# Chlorocebus sabaeus PLPP3 (acidPPc domain-containing protein)

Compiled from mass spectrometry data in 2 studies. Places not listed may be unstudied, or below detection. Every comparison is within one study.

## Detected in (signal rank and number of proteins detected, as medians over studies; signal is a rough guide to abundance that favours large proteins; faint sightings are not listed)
- Vero E6 cells  rank 2300 of 4000 (1 study)
- Vero E6 cells (Chlorocebus sabaeus with Severe acute respiratory syndrome coronavirus 2)  rank 2700 of 4300 (1 study)
- COS-7 cells  rank 5300 of 7900 (1 study)